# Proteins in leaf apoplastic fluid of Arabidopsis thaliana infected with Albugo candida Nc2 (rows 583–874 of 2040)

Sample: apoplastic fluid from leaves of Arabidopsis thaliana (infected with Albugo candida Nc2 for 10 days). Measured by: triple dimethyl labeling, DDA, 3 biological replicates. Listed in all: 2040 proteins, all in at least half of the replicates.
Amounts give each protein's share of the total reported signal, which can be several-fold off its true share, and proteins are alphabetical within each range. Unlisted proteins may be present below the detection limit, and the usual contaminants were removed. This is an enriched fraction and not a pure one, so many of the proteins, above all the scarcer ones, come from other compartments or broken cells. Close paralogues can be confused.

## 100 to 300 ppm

| Gene | Name | Organism | Known location |
| --- | --- | --- | --- |
| ALDH6B2 | Methylmalonate-semialdehyde dehydrogenase [acylating], mitochondrial | Arabidopsis thaliana | mitochondrion |
| AMI1 | Amidase 1 | Arabidopsis thaliana | cytoplasm and nucleus |
| AP3BA | AP3-complex subunit beta-A | Arabidopsis thaliana | cytoplasm and Golgi |
| At1g76140 | Prolyl oligopeptidase family protein | Arabidopsis thaliana |  |
| At2g19940 | Probable N-acetyl-gamma-glutamyl-phosphate reductase, chloroplastic | Arabidopsis thaliana | plastid and chloroplast |
| At3g58610 | Ketol-acid reductoisomerase, chloroplastic | Arabidopsis thaliana | plastid and chloroplast |
| At4g09670 | Uncharacterized oxidoreductase At4g09670 | Arabidopsis thaliana |  |
| At4g24780 | Probable pectate lyase 18 | Arabidopsis thaliana |  |
| At4g29260 | Acid phosphatase-like protein | Arabidopsis thaliana |  |
| At4g36945 | PLC-like phosphodiesterases superfamily protein | Arabidopsis thaliana |  |
| At4g39970 | Haloacid dehalogenase-like hydrolase domain-containing protein At4g39970 | Arabidopsis thaliana | plastid and chloroplast |
| At5g21105 | L-ascorbate oxidase | Arabidopsis thaliana |  |
| At5g49215 | Pectin lyase-like superfamily protein | Arabidopsis thaliana |  |
| At5g55180 | Glucan endo-1,3-beta-D-glucosidase | Arabidopsis thaliana |  |
| AXS1 | UDP-D-apiose/UDP-D-xylose synthase 1 | Arabidopsis thaliana | cytoplasm |
| BGAL12 | Beta-galactosidase 12 | Arabidopsis thaliana | secreted and extracellular space |
| CCI44194.1 | unnamed protein product | Albugo candida |  |
| CCI46539.1 | unnamed protein product | Albugo candida |  |
| CCI49555.1 | unnamed protein product | Albugo candida |  |
| CCOAOMT1 | Caffeoyl-CoA O-methyltransferase 1 | Arabidopsis thaliana |  |
| CDSP32 | Thioredoxin-like protein CDSP32, chloroplastic | Arabidopsis thaliana | plastid and chloroplast |
| COR47 | Dehydrin COR47 | Arabidopsis thaliana |  |
| ESM1 | GDSL esterase/lipase ESM1 | Arabidopsis thaliana | secreted |
| F24D7.19 | At1g63610 | Arabidopsis thaliana |  |
| FAH | Fumarylacetoacetase | Arabidopsis thaliana |  |
| FOX2 | Berberine bridge enzyme-like 4 | Arabidopsis thaliana | secreted and cell wall |
| FOX5 | Berberine bridge enzyme-like 7 | Arabidopsis thaliana | secreted and cell wall |
| GAPB | Glyceraldehyde-3-phosphate dehydrogenase GAPB, chloroplastic | Arabidopsis thaliana | plastid and chloroplast |
| GLB1 | Nitrogen regulatory protein P-II homolog | Arabidopsis thaliana | plastid and chloroplast |
| GLX2-2 | Hydroxyacylglutathione hydrolase cytoplasmic | Arabidopsis thaliana | cytoplasm |
| GLY3 | Persulfide dioxygenase ETHE1 homolog, mitochondrial | Arabidopsis thaliana | mitochondrion |
| MTHFR1 | Methylenetetrahydrofolate reductase (NADH) 1 | Arabidopsis thaliana |  |
| NAGLU | Alpha-N-acetylglucosaminidase | Arabidopsis thaliana |  |
| PAE2 | Pectin acetylesterase 2 | Arabidopsis thaliana | secreted and cell wall |
| PBC1/PBC2 | Proteasome subunit beta type-3-A | Arabidopsis thaliana | cytoplasm and nucleus |
| PSBQ2 | Oxygen-evolving enhancer protein 3-2, chloroplastic | Arabidopsis thaliana | plastid and chloroplast |
| RBG8 | Glycine-rich RNA-binding protein 8 | Arabidopsis thaliana | cytoplasm and nucleus |
| SRF7 | Protein STRUBBELIG-RECEPTOR FAMILY 7 | Arabidopsis thaliana | membrane |
| T7B11.13 | TolB protein-like protein | Arabidopsis thaliana |  |

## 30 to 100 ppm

| Id | Description | Matched species | Known location |
| --- | --- | --- | --- |
| AAO | L-ascorbate oxidase | Arabidopsis thaliana | secreted |
| ACS | Acetyl-coenzyme A synthetase, chloroplastic/glyoxysomal | Arabidopsis thaliana | plastid and chloroplast |
| ACX4 | Acyl-coenzyme A oxidase 4, peroxisomal | Arabidopsis thaliana | glyoxysome and peroxisome |
| AER | NADPH-dependent oxidoreductase 2-alkenal reductase | Arabidopsis thaliana | cytoplasm and nucleus |
| AIG2A | Protein AIG2 A | Arabidopsis thaliana |  |
| AIG2LB | AIG2-like protein B | Arabidopsis thaliana | cell membrane |
| AKR4C8 | Aldo-keto reductase family 4 member C8 | Arabidopsis thaliana |  |
| AKR4C9 | NADPH-dependent aldo-keto reductase, chloroplastic | Arabidopsis thaliana | plastid and chloroplast |
| ALDH10A8 | Aminoaldehyde dehydrogenase ALDH10A8, chloroplastic | Arabidopsis thaliana | cytoplasm and plastid |
| ALDH12A1 | Delta-1-pyrroline-5-carboxylate dehydrogenase 12A1, mitochondrial | Arabidopsis thaliana | mitochondrion |
| ALDH5F1 | Succinate-semialdehyde dehydrogenase, mitochondrial | Arabidopsis thaliana | mitochondrion |
| AlNc14C23G2317 |  | Albugo candida |  |
| AlNc14C41G3535 | Tubulin | Albugo candida |  |
| ANN1 | Annexin D1 | Arabidopsis thaliana | cytoplasm and cytosol |
| APP2 | Aminopeptidase P2 | Arabidopsis thaliana | plastid and chloroplast |
| APXS | L-ascorbate peroxidase S, chloroplastic/mitochondrial | Arabidopsis thaliana | mitochondrion and plastid |
| ARGAH1 | Arginase 1, mitochondrial | Arabidopsis thaliana | mitochondrion |
| ARP1 | Large ribosomal subunit protein uL3z | Arabidopsis thaliana | cytoplasm |
| ARPN | Basic blue protein | Arabidopsis thaliana | secreted and extracellular space |
| At1g19130 | RmlC-like jelly roll fold protein | Arabidopsis thaliana |  |
| At1g23190 | Probable phosphoglucomutase, cytoplasmic 1 | Arabidopsis thaliana | cytoplasm |
| At1g43560 | Thioredoxin Y2, chloroplastic | Arabidopsis thaliana | plastid and chloroplast |
| At1g50380 | Prolyl endopeptidase | Arabidopsis thaliana |  |
| At1g51805 | Leucine-rich repeat protein kinase family protein | Arabidopsis thaliana |  |
| At1g53080 | Lectin-like protein At1g53080 | Arabidopsis thaliana | secreted and extracellular space |
| At1g54790 | GDSL esterase/lipase At1g54790 | Arabidopsis thaliana | secreted |
| At1g64760 | Glucan endo-1,3-beta-glucosidase 8 | Arabidopsis thaliana | secreted and cell wall |
| At1g65900 | At1g65900/F12P19_7 | Arabidopsis thaliana |  |
| At1g74260 | Probable phosphoribosylformylglycinamidine synthase, chloroplastic/mitochondrial | Arabidopsis thaliana | plastid and chloroplast |
| At1g76020 | At1g76020 | Arabidopsis thaliana |  |
| At2g15320 | Leucine-rich repeat (LRR) family protein | Arabidopsis thaliana |  |
| At2g15780 | At2g15780/F19G14.22 | Arabidopsis thaliana |  |
| At2g20420 | Succinate--CoA ligase [ADP-forming] subunit beta, mitochondrial | Arabidopsis thaliana | mitochondrion |
| At2g20690 | Riboflavin synthase | Arabidopsis thaliana |  |
| At2g34810 | Berberine bridge enzyme-like 16 | Arabidopsis thaliana | secreted and cell wall |
| At2g37500 | Arginine biosynthesis bifunctional protein ArgJ, chloroplastic | Arabidopsis thaliana | plastid and chloroplast |
| At2g40600 | Appr-1-p processing enzyme family protein | Arabidopsis thaliana |  |
| At2g44050 | 6,7-dimethyl-8-ribityllumazine synthase, chloroplastic | Arabidopsis thaliana | plastid and chloroplast |
| At3g06770 | Pectin lyase-like superfamily protein | Arabidopsis thaliana |  |
| At3g13560 | Glucan endo-1,3-beta-glucosidase 4 | Arabidopsis thaliana | cell membrane |
| At3g19000 | 2-oxoglutarate (2OG) and Fe(II)-dependent oxygenase superfamily protein | Arabidopsis thaliana |  |
| At3g28220 | AT3g28220/T19D11_3 | Arabidopsis thaliana |  |
| At3g48460 | GDSL esterase/lipase At3g48460 | Arabidopsis thaliana | secreted |
| At4g01700 | At4g01700 | Arabidopsis thaliana |  |
| At4g19880 | Glutathione S-transferase family protein | Arabidopsis thaliana |  |
| At4g22470 | Protease inhibitor/seed storage/lipid transfer protein (LTP) family protein | Arabidopsis thaliana |  |
| At4g26910/At5g55070 | Dihydrolipoyllysine-residue succinyltransferase component of 2-oxoglutarate dehydrogenase complex 2, mitochondrial | Arabidopsis thaliana | mitochondrion |
| At4g32940 | Vacuolar-processing enzyme gamma-isozyme | Arabidopsis thaliana | vacuole and lytic vacuole |
| At4g38220 | N-acyl-L-amino-acid amidohydrolase | Arabidopsis thaliana |  |
| At5g04885 | Glycosyl hydrolase family protein | Arabidopsis thaliana |  |
| At5g06060 | Tropinone reductase homolog At5g06060 | Arabidopsis thaliana |  |
| At5g14450 | GDSL esterase/lipase At5g14450 | Arabidopsis thaliana | secreted |
| At5g16400 | Thioredoxin F2, chloroplastic | Arabidopsis thaliana | plastid and chloroplast |
| At5g16450 | Putative 4-hydroxy-4-methyl-2-oxoglutarate aldolase 2 | Arabidopsis thaliana |  |
| At5g19230 | Uncharacterized GPI-anchored protein At5g19230 | Arabidopsis thaliana | cell membrane |
| At5g26280 | AT5g26280/T19G15_130 | Arabidopsis thaliana |  |
| At5g28840 | GDP-mannose 3,5-epimerase | Arabidopsis thaliana |  |
| At5g44380 | Berberine bridge enzyme-like 24 | Arabidopsis thaliana | secreted and cell wall |
| At5g53850 | Probable bifunctional methylthioribulose-1-phosphate dehydratase/enolase-phosphatase E1 | Arabidopsis thaliana |  |
| At5g55050 | GDSL esterase/lipase At5g55050 | Arabidopsis thaliana | secreted |
| At5g56890 | Protein kinase superfamily protein | Arabidopsis thaliana |  |
| At5g58090 | Glucan endo-1,3-beta-glucosidase 6 | Arabidopsis thaliana | cell membrane |
| At5g58480 | Glucan endo-1,3-beta-glucosidase 9 | Arabidopsis thaliana | secreted and cell wall |
| At5g63180 | Probable pectate lyase 22 | Arabidopsis thaliana |  |
| At5g66090 | Cell wall integrity/stress response component | Arabidopsis thaliana |  |
| At5g66150 | Probable alpha-mannosidase At5g66150 | Arabidopsis thaliana | vacuole |
| ATHX | Thioredoxin X, chloroplastic | Arabidopsis thaliana | plastid and chloroplast |
| ATPA | ATP synthase subunit alpha, mitochondrial | Arabidopsis thaliana | mitochondrion |
| BCAT3 | Branched-chain-amino-acid aminotransferase 3, chloroplastic | Arabidopsis thaliana | plastid and chloroplast |
| BGAL9 | Beta-galactosidase 9 | Arabidopsis thaliana | secreted and extracellular space |
| BGLU40 | Beta-glucosidase 40 | Arabidopsis thaliana |  |
| BGLU46 | Beta-glucosidase 46 | Arabidopsis thaliana |  |
| BSL1 | Serine/threonine-protein phosphatase BSL1 | Arabidopsis thaliana | nucleus |
| BXL3 | Beta-D-xylosidase 3 | Arabidopsis thaliana | secreted and extracellular space |
| CARB | Carbamoyl phosphate synthase arginine-specific large chain, chloroplastic | Arabidopsis thaliana | plastid and chloroplast |
| CBP1 | At2g28790 | Arabidopsis thaliana |  |
| CCaP1 | Cytosolic calcium-binding protein 1 | Arabidopsis thaliana | cytoplasm and cytosol |
| CCI10375.1 | unnamed protein product | Albugo candida |  |
| CCI10902.1 | unnamed protein product | Albugo candida |  |
| CCI10986.1 | unnamed protein product | Albugo candida |  |
| CCI39445.1 | unnamed protein product | Albugo candida |  |
| CCI40366.1 | unnamed protein product | Albugo candida |  |
| CCI40505.1 | unnamed protein product | Albugo candida |  |
| CCI41260.1 | unnamed protein product | Albugo candida |  |
| CCI41361.1 | unnamed protein product | Albugo candida |  |
| CCI41559.1 | unnamed protein product | Albugo candida |  |
| CCI41651.1 | unnamed protein product | Albugo candida |  |
| CCI41753.1 | unnamed protein product | Albugo candida |  |
| CCI41832.1 | unnamed protein product | Albugo candida |  |
| CCI42015.1 | unnamed protein product | Albugo candida |  |
| CCI42062.1 | unnamed protein product | Albugo candida |  |
| CCI42112.1 | unnamed protein product | Albugo candida |  |
| CCI42280.1 | unnamed protein product | Albugo candida |  |
| CCI42331.1 | unnamed protein product | Albugo candida |  |
| CCI42608.1 | unnamed protein product | Albugo candida |  |
| CCI42951.1 | unnamed protein product | Albugo candida |  |
| CCI43057.1 | unnamed protein product | Albugo candida |  |
| CCI43221.1 | unnamed protein product | Albugo candida |  |
| CCI43536.1 | unnamed protein product | Albugo candida |  |
| CCI44680.1 | unnamed protein product | Albugo candida |  |
| CCI45512.1 | unnamed protein product | Albugo candida |  |
| CCI46001.1 | unnamed protein product | Albugo candida |  |
| CCI46091.1 | unnamed protein product | Albugo candida |  |
| CCI46228.1 | unnamed protein product | Albugo candida |  |
| CCI46414.1 | unnamed protein product | Albugo candida |  |
| CCI46683.1 | unnamed protein product | Albugo candida |  |
| CCI46913.1 | unnamed protein product | Albugo candida |  |
| CCI47902.1 | unnamed protein product | Albugo candida |  |
| CCI47907.1 | unnamed protein product | Albugo candida |  |
| CCI48352.1 | unnamed protein product | Albugo candida |  |
| CCI49057.1 | unnamed protein product | Albugo candida |  |
| CCI49098.1 | unnamed protein product | Albugo candida |  |
| CCI49130.1 | unnamed protein product | Albugo candida |  |
| CCI49446.1 | unnamed protein product | Albugo candida |  |
| CCI49653.1 | unnamed protein product | Albugo candida |  |
| CCI50731.1 | unnamed protein product | Albugo candida |  |
| CKX4 | Cytokinin dehydrogenase 4 | Arabidopsis thaliana | secreted and extracellular space |
| CLPT1 | ATP-dependent Clp protease ATP-binding subunit CLPT1, chloroplastic | Arabidopsis thaliana | plastid and chloroplast |
| CLPT2 | ATP-dependent Clp protease ATP-binding subunit CLPT2, chloroplastic | Arabidopsis thaliana | plastid and chloroplast |
| CLPX1/CLPX3 | CLP protease regulatory subunit CLPX1, mitochondrial | Arabidopsis thaliana | mitochondrion |
| CML27 | Probable calcium-binding protein CML27 | Arabidopsis thaliana |  |
| COBL5 | COBRA-like protein 5 | Arabidopsis thaliana |  |
| CPN10 | 10 kDa chaperonin, mitochondrial | Arabidopsis thaliana | mitochondrion |
| CPN20 | 20 kDa chaperonin, chloroplastic | Arabidopsis thaliana | plastid and chloroplast |
| CWINV3 | Beta-fructofuranosidase, insoluble isoenzyme CWINV3 | Arabidopsis thaliana | secreted and extracellular space |
| CXE12 | Probable carboxylesterase 12 | Arabidopsis thaliana |  |
| CYP19-3 | Peptidyl-prolyl cis-trans isomerase CYP19-3 | Arabidopsis thaliana | cytoplasm |
| CYSC1 | Bifunctional L-3-cyanoalanine synthase/cysteine synthase C1, mitochondrial | Arabidopsis thaliana | mitochondrion |
| CYTC-2 | Cytochrome c-2 | Arabidopsis thaliana | mitochondrion |
| DDI1 | Protein DNA-DAMAGE INDUCIBLE 1 | Arabidopsis thaliana | cytoplasm and cytosol |
| DHAR3 | Glutathione S-transferase DHAR3, chloroplastic | Arabidopsis thaliana | plastid and chloroplast |
| DIR11 | Dirigent protein 11 | Arabidopsis thaliana | secreted and extracellular space |
| DIR6 | Dirigent protein 6 | Arabidopsis thaliana | secreted and extracellular space |
| E1 ALPHA | Pyruvate dehydrogenase E1 component subunit alpha-1, mitochondrial | Arabidopsis thaliana | mitochondrion |
| ENODL1 | Early nodulin-like protein 1 | Arabidopsis thaliana | cell membrane |
| ERD14 | Dehydrin ERD14 | Arabidopsis thaliana |  |
| F12F1.20 | Pyridoxal phosphate homeostasis protein | Arabidopsis thaliana |  |
| F13I12.120 | Thylakoid soluble phosphoprotein | Arabidopsis thaliana |  |
| F19F18.40 | Acetamidase/Formamidase family protein | Arabidopsis thaliana |  |
| F1P2.110 | Alpha/beta-Hydrolases superfamily protein | Arabidopsis thaliana |  |
| F21O3.18 | DUF538 family protein | Arabidopsis thaliana |  |
| F21O3.3 | Glucan endo-1,3-beta-D-glucosidase | Arabidopsis thaliana |  |
| F2A19.140 | AT3g61540/F2A19_140 | Arabidopsis thaliana |  |
| FAHD1 | Oxaloacetate tautomerase FAHD1, mitochondrial | Arabidopsis thaliana | mitochondrion |
| FUM1 | Fumarate hydratase 1, mitochondrial | Arabidopsis thaliana | mitochondrion |
| GDPDL4 | Glycerophosphodiester phosphodiesterase GDPDL4 | Arabidopsis thaliana | cell membrane |
| GGAT2 | Glutamate--glyoxylate aminotransferase 2 | Arabidopsis thaliana | peroxisome |
| GGH2 | Gamma-glutamyl hydrolase 2 | Arabidopsis thaliana | vacuole and secreted |
| GLO2 | Glycolate oxidase 2 | Arabidopsis thaliana | peroxisome |
| GLP4 | Germin-like protein subfamily 2 member 1 | Arabidopsis thaliana | secreted and extracellular space |
| GLX2-4 | Probable hydroxyacylglutathione hydrolase 2, chloroplastic | Arabidopsis thaliana | plastid and chloroplast |
| GRF2 | 14-3-3-like protein GF14 omega | Arabidopsis thaliana | nucleus and cytoplasm |
| GRF3 | 14-3-3-like protein GF14 psi | Arabidopsis thaliana | cytoplasm and nucleus |
| GRF7 | 14-3-3-like protein GF14 nu | Arabidopsis thaliana | nucleus and cytoplasm |
| GRF9 | 14-3-3-like protein GF14 mu | Arabidopsis thaliana | nucleus and cytoplasm |
| GRXC4 | Glutaredoxin-C4 | Arabidopsis thaliana | cytoplasm |
| GSTF6 | Glutathione S-transferase F6 | Arabidopsis thaliana | cytoplasm and cytosol |
| GSTU17 | Glutathione S-transferase U17 | Arabidopsis thaliana | cytoplasm and cytosol |
| GSTU5 | Glutathione S-transferase U5 | Arabidopsis thaliana | cytoplasm and cytosol |
| GULLO6/GULLO5 | Probable L-gulonolactone oxidase 6 | Arabidopsis thaliana |  |
| GWD1 | Alpha-glucan water dikinase 1, chloroplastic | Arabidopsis thaliana | plastid and chloroplast |
| HEMB1 | Delta-aminolevulinic acid dehydratase 1, chloroplastic | Arabidopsis thaliana | plastid and chloroplast |
| HEME1 | Uroporphyrinogen decarboxylase 1, chloroplastic | Arabidopsis thaliana | plastid and chloroplast |
| HSP70-3 | Heat shock 70 kDa protein 3 | Arabidopsis thaliana | cytoplasm and nucleus |
| IMDH1 | 3-isopropylmalate dehydrogenase 1, chloroplastic | Arabidopsis thaliana | plastid and chloroplast |
| IMDH2 | 3-isopropylmalate dehydrogenase 2, chloroplastic | Arabidopsis thaliana | plastid and chloroplast |
| JAL34 | Jacalin-related lectin 34 | Arabidopsis thaliana |  |
| LTPG6 | Non-specific lipid transfer protein GPI-anchored 6 | Arabidopsis thaliana | cell membrane |
| MDAR2 | Monodehydroascorbate reductase 2 | Arabidopsis thaliana | cytoplasm |
| MDB19.5 | Alpha/beta-Hydrolases superfamily protein | Arabidopsis thaliana |  |
| MEE23 | Monolignol oxidoreductase AtBBE-like 15 | Arabidopsis thaliana | secreted and cell wall |
| MES2 | Methylesterase 2 | Arabidopsis thaliana |  |
| MES3 | Methylesterase 3 | Arabidopsis thaliana |  |
| MET1 | Protein MET1, chloroplastic | Arabidopsis thaliana | plastid and chloroplast |
| METK4 | S-adenosylmethionine synthase 4 | Arabidopsis thaliana | cytoplasm |
| MPA24.11 | At5g65760 | Arabidopsis thaliana |  |
| MSD1 | Superoxide dismutase [Mn] 1, mitochondrial | Arabidopsis thaliana | mitochondrion |
| NAD-ME1 | NAD-dependent malic enzyme 1, mitochondrial | Arabidopsis thaliana | mitochondrion |
| NAD-ME2 | NAD-dependent malic enzyme 2, mitochondrial | Arabidopsis thaliana | mitochondrion |
| NDPK3 | Nucleoside diphosphate kinase III, chloroplastic/mitochondrial | Arabidopsis thaliana | plastid and chloroplast |
| NHL3 | NDR1/HIN1-like protein 3 | Arabidopsis thaliana | cell membrane |
| NIT2 | Nitrilase 2 | Arabidopsis thaliana | cell membrane |
| NTF2B | Nuclear transport factor 2B | Arabidopsis thaliana | cytoplasm and nucleus |
| OPR1 | 12-oxophytodienoate reductase 1 | Arabidopsis thaliana | cytoplasm |
| PAA1 | Proteasome subunit alpha type-6-A | Arabidopsis thaliana | cytoplasm and nucleus |
| PAB2 | Polyadenylate-binding protein 2 | Arabidopsis thaliana | cytoplasm and nucleus |
| PAE8 | Pectin acetylesterase 8 | Arabidopsis thaliana | secreted and cell wall |
| PAP12 | Fe(3+)-Zn(2+) purple acid phosphatase 12 | Arabidopsis thaliana | secreted |
| PATL2 | Patellin-2 | Arabidopsis thaliana | membrane and cytoplasm |
| PBB2 | Proteasome subunit beta type-7-B | Arabidopsis thaliana | cytoplasm and nucleus |
| PCK1 | Phosphoenolpyruvate carboxykinase (ATP) 1 | Arabidopsis thaliana | cytoplasm |
| PDC2 | Pyruvate decarboxylase 2 | Arabidopsis thaliana |  |
| PDH2 | Pyruvate dehydrogenase E1 component subunit beta-1, mitochondrial | Arabidopsis thaliana | mitochondrion |
| PDIL1-4 | Protein disulfide isomerase-like 1-4 | Arabidopsis thaliana | endoplasmic reticulum and Golgi |
| PDIL2-1 | Protein disulfide-isomerase like 2-1 | Arabidopsis thaliana | endoplasmic reticulum |
| PDX11 | Pyridoxal 5'-phosphate synthase subunit PDX1.1 | Arabidopsis thaliana | cytoplasm |
| PED1 | 3-ketoacyl-CoA thiolase 2, peroxisomal | Arabidopsis thaliana | peroxisome and glyoxysome |
| PER12 | Peroxidase 12 | Arabidopsis thaliana | secreted and vacuole |
| PER17 | Peroxidase 17 | Arabidopsis thaliana | secreted and vacuole |
| PER4 | Peroxidase 4 | Arabidopsis thaliana | secreted |
| PER58 | Peroxidase 58 | Arabidopsis thaliana | secreted |
| PER59 | Peroxidase 59 | Arabidopsis thaliana | secreted |
| PER67 | Peroxidase 67 | Arabidopsis thaliana | secreted |
| petC | Cytochrome b6-f complex iron-sulfur subunit, chloroplastic | Arabidopsis thaliana | plastid and chloroplast |
| PGK3 | Phosphoglycerate kinase 3, cytosolic | Arabidopsis thaliana | cytoplasm |
| PHS1 | Alpha-glucan phosphorylase 1 | Arabidopsis thaliana | plastid and chloroplast |
| PIP | Proline iminopeptidase | Arabidopsis thaliana | cytoplasm |
| PIP1-2 | Aquaporin PIP1-2 | Arabidopsis thaliana | cell membrane |
| PIP2-1 | Aquaporin PIP2-1 | Arabidopsis thaliana | cell membrane |
| PRXIIE | Peroxiredoxin-2E, chloroplastic | Arabidopsis thaliana | plastid and chloroplast |
| psaD1/PSAD2 | Photosystem I reaction center subunit II-1, chloroplastic | Arabidopsis thaliana | plastid and chloroplast |
| PSAE1 | Photosystem I reaction center subunit IV A, chloroplastic | Arabidopsis thaliana | plastid and chloroplast |
| PSBO1 | Oxygen-evolving enhancer protein 1-1, chloroplastic | Arabidopsis thaliana | plastid and chloroplast |
| PSBO2 | Oxygen-evolving enhancer protein 1-2, chloroplastic | Arabidopsis thaliana | plastid and chloroplast |
| PUR5 | Phosphoribosylformylglycinamidine cyclo-ligase, chloroplastic | Arabidopsis thaliana | plastid and chloroplast |
| PXM16 | Insulin-degrading enzyme-like 1, peroxisomal | Arabidopsis thaliana | peroxisome |
| PYR4 | Dihydroorotase, mitochondrial | Arabidopsis thaliana | mitochondrion |
| RBG7 | Glycine-rich RNA-binding protein 7 | Arabidopsis thaliana | cytoplasm and nucleus |
| RFNR1 | Ferredoxin--NADP reductase, root isozyme 1, chloroplastic | Arabidopsis thaliana | plastid and chloroplast |
| RNS2 | Ribonuclease 2 | Arabidopsis thaliana |  |
| RPL12C/RPL12A | Large ribosomal subunit protein bL12cx | Arabidopsis thaliana | plastid and chloroplast |
| RPL15B/RPL15A | Large ribosomal subunit protein eL15y | Arabidopsis thaliana |  |
| RPL23A | Large ribosomal subunit protein uL14x/uL14z/uL14y | Arabidopsis thaliana |  |
| SBP1 | Selenium-binding protein 1 | Arabidopsis thaliana |  |
| SBT1.6 | Subtilisin-like protease SBT1.6 | Arabidopsis thaliana |  |
| SBT2.1 | Subtilisin-like protease SBT2.1 | Arabidopsis thaliana | secreted |
| SBT2.3 | Subtilisin-like protease SBT2.3 | Arabidopsis thaliana | secreted |
| SCPL11 | Serine carboxypeptidase-like 11 | Arabidopsis thaliana | secreted |
| SCPL34 | Serine carboxypeptidase-like 34 | Arabidopsis thaliana | secreted |
| SCPL50 | Serine carboxypeptidase-like 50 | Arabidopsis thaliana | secreted |
| SECA1 | Protein translocase subunit SECA1, chloroplastic | Arabidopsis thaliana | plastid and chloroplast |
| SHM4 | Serine hydroxymethyltransferase 4 | Arabidopsis thaliana | cytoplasm |
| SPDSYN2 | Spermidine synthase 2 | Arabidopsis thaliana |  |
| SUMO2 | Small ubiquitin-related modifier 2 | Arabidopsis thaliana | nucleus and cytoplasm |
| T22N19_70 | Transaldolase | Arabidopsis thaliana |  |
| T23J7.130 | Aldose 1-epimerase | Arabidopsis thaliana |  |
| T24H18_110 | Leucine-rich repeat (LRR) family protein | Arabidopsis thaliana |  |
| T31P16_150 | (3R)-hydroxymyristoyl-[acyl-carrier-protein] dehydratase | Arabidopsis thaliana |  |
| T7O23.17 | Eukaryotic aspartyl protease family protein | Arabidopsis thaliana |  |
| TIL | Temperature-induced lipocalin-1 | Arabidopsis thaliana | cell membrane and cytoplasm |
| TIM | Triosephosphate isomerase, chloroplastic | Arabidopsis thaliana | plastid and chloroplast |
| TL17 | Thylakoid lumenal 17.4 kDa protein, chloroplastic | Arabidopsis thaliana | plastid and chloroplast |
| TL29 | Thylakoid lumenal 29 kDa protein, chloroplastic | Arabidopsis thaliana | plastid and chloroplast |
| TMK3 | Receptor-like kinase TMK3 | Arabidopsis thaliana | membrane |
| TRE1 | Trehalase | Arabidopsis thaliana | cell membrane and cytoplasm |
| TUBB4/TUBB9 | Tubulin beta-4 chain | Arabidopsis thaliana | cytoplasm and cytoskeleton |
| VHA-E1 | V-type proton ATPase subunit E1 | Arabidopsis thaliana | vacuole |
| VLN2 | Villin-2 | Arabidopsis thaliana | cytoplasm and cytoskeleton |
| VLN3 | Villin-3 | Arabidopsis thaliana | cytoplasm and cytoskeleton |
| VTC4 | Inositol-phosphate phosphatase | Arabidopsis thaliana |  |
| WIN1 | Acetylornithine aminotransferase, chloroplastic/mitochondrial | Arabidopsis thaliana | plastid and chloroplast |
| XK2 | Xylulose kinase 2 | Arabidopsis thaliana | cytoplasm |
| XTH18/XTH17 | Probable xyloglucan endotransglucosylase/hydrolase protein 18 | Arabidopsis thaliana | secreted and cell wall |